== Rida – 2-iminobutanoate/2-iminopropanoate deaminase in Rattus norvegicus [P52759] ==

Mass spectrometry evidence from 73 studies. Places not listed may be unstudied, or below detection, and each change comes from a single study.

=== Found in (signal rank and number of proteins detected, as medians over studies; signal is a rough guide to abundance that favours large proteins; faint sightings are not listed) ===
* kidney  #14 of 4000 (6 studies, 8 to 43)
* kidney tubules  #28 of 5900 (1 study)
* liver  #28 of 3000 (14 studies, middle half 17 to 39)
* glomerulus  #120 of 6200 (1 study)
* cerebellum molecular layer  #180 of 5100 (1 study)
* trigeminal ganglion  #270 of 4800 (1 study)
* cerebellar white matter  #300 of 4900 (1 study)
* primary hepatocytes  #230 of 2200 (1 study)
* cerebral cortex  #380 of 3900 (1 study)
* ovary  #300 of 2400 (1 study)
* liver microtissues  #220 of 880 (1 study)
* testis  #490 of 3000 (4 studies, 200 to 1200)
* spinal cord  #770 of 5500 (4 studies, 280 to 1100)
* frontal cortex  #940 of 5800 (2 studies, 720 to 1200)
* submandibular gland  #870 of 4700 (1 study)
* lung  #1200 of 6400 (2 studies, 1100 to 1400)
* nucleus accumbens  #1200 of 5900 (2 studies, 1000 to 1400)
* medial amygdala  #1100 of 4500 (1 study)
* prostate  #1000 of 3900 (1 study)
* hippocampus  #1100 of 4200 (10 studies, middle half 1000 to 1400)
* urine  #710 of 1900 (1 study)
* medial prefrontal cortex  #1200 of 4500 (1 study)
* brain  #1000 of 3200 (6 studies, 200 to 1400)
* bronchoalveolar lavage fluid  #640 of 1100 (1 study)
* RCS cells  #1200 of 3400 (1 study)
* PC12 cells  #1300 of 3600 (3 studies, 1100 to 1700)
* visual cortex  #970 of 1900 (1 study)
* thymus  #1500 of 3800 (1 study)
* neocortex  #1400 of 3300 (1 study)
* spleen  #1200 of 2600 (1 study)
* right ventricle  #1800 of 5300 (1 study)
* oligodendrocyte precursor cells  #1500 of 3400 (1 study)
* lateral septum  #1600 of 3800 (1 study)
* cortical neurons  #1900 of 4700 (1 study)
* INS-1 832/13 cells  #1600 of 3200 (1 study)
* heart primordium  #2500 of 7200 (1 study)
* atrial cardiomyocytes  #2000 of 4400 (1 study)
* cochlea  #1400 of 2000 (1 study)
* INS-1 cells  #2300 of 5000 (1 study)
* heart  #2300 of 4100 (2 studies, 1200 to 3400)
* INS-1E cells  #2900 of 6300 (2 studies, 570 to 5300)
* neurointermediate lobe of pituitary  #3200 of 7400 (2 studies, 2800 to 3600)
* cultured neuronal cells  #3100 of 6300 (1 study)
* primitive heart tube  #3600 of 7100 (1 study)
* bone marrow mesenchymal stromal cells  #3700 of 7300 (1 study)
* left ventricle  #3600 of 5400 (1 study)

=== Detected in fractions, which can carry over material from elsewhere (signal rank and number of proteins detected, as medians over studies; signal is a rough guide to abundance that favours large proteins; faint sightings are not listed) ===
* juxtamedullary renal cortex, depleted of abundant proteins  #3 of 1500 (1 study)
* outer renal cortex, depleted of abundant proteins  #4 of 1500 (1 study)
* primary hepatocytes, culture medium  #30 of 720 (1 study)
* liver, microsomes  #96 of 5400 (1 study)
* INS-1E cells, cytoplasm  #1200 of 6800 (1 study)
* frontal cortex, synaptosomes  #1500 of 6700 (1 study)

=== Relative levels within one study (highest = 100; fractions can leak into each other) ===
* liver 100, kidney 89, testis 5, brain 2, down to heart 1
* kidney 100, testis 3, lung 1, skeletal muscle 1
* kidney 100, liver 82, testis 4, brain 3
* tumor cell spheroids 100, angiotumoroids 80, microvascular fragment spheroids 45
* fractions of INS-1E cells: cytoplasm 100, whole 7, membranes 2, nucleus 1

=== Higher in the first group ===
* angiotumoroid (tumor cells plus microvascular fragments) vs microvascular fragment spheroid [angiotumoroids of primary rat breast tumor cells co-cultured with adipose-derived microvascular fragments in low-attachment culture vs spheroids of rat adipose-derived microvascular fragments grown in low-attachment culture]: 1.8× (n=4)
* NHE6 knockout vs wild type [hippocampus of 8.5-month-old male rats]: 1.7× (n=7)
* Tbx18 transduction vs GFP transduction [neonatal rat ventricular myocytes in culture]: 1.4× (n=5)

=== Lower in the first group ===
* bile acid diet (1% w/w, 10 days) vs control diet [colonic epithelial cells isolated from male Wistar Munich rats]: 1.4× (n=5)

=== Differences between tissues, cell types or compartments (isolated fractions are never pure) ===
* brain vs liver [Rattus norvegicus]: 25× lower (n=3)
* defect callus with scaffold vs contralateral bone, diabetic rats, 21 days [femoral bone tissue of rats]: 1.4× lower (n=4)
* cytoplasm vs total lysate [Rattus norvegicus INS-1E cells]: 7.2× higher (n=3)
* membrane fraction vs total lysate [Rattus norvegicus INS-1E cells]: 3.8× lower (n=3)
* nucleus vs total lysate [Rattus norvegicus INS-1E cells]: 14× lower (n=3)
* kidney vs lung [Rattus norvegicus]: 63× higher (n=8, technical repeats)
* tubules vs glomeruli, after ex vivo perifusion [Rattus norvegicus]: 4.4× higher (n=3)
* liver vs brain [Rattus norvegicus]: 53× higher (n=8, technical repeats)
* lung vs kidney [Rattus norvegicus]: 110× lower (n=4)
* skeletal muscle vs liver, both fresh frozen [Rattus norvegicus]: 520× lower (n=4)
* leg muscle vs kidney [Rattus norvegicus]: 320× lower (n=4)
* testis vs liver, both fresh frozen [Rattus norvegicus]: 13× lower (n=4)
* testis vs kidney [Rattus norvegicus]: 31× lower (n=4)
* testis vs liver [Rattus norvegicus]: 15× lower (n=3)